# TAFA2 (Chemokine-like protein TAFA-2) in Homo sapiens [Q8N3H0]

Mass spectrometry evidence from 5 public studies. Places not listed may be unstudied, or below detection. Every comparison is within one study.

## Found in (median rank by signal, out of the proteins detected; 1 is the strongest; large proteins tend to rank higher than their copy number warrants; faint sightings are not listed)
cerebrospinal fluid; #640 of 1300 (4 studies, 630 to 800)

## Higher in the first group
human KOLF2.1J iPSCs differentiated into neurons in culture | day 14 of neuronal differentiation vs undifferentiated iPSCs | quantified only in day 14 (n=5)
human KOLF2.1J iPSCs differentiated into neurons in culture | day 21 of neuronal differentiation vs undifferentiated iPSCs | quantified only in day 21 (n=5)
human KOLF2.1J iPSCs differentiated into neurons in culture | day 28 of neuronal differentiation vs undifferentiated iPSCs | quantified only in day 28 (n=5)